## Gallus gallus LRRC8C Pannexin_like domain-containing protein

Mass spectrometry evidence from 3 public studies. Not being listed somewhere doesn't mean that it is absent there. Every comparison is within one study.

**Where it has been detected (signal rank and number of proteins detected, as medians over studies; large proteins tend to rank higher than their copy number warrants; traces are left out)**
* DT40 cells — rank 2300 of 5100 (2 studies, 1700 to 2900)

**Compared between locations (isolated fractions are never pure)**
* migrasomes (collagen) vs cell body [Gallus gallus embryo cells]: 2.5-fold higher (n=3)
* migrasomes (trypsin) vs cell body [Gallus gallus embryo cells]: 2.1-fold higher (n=2)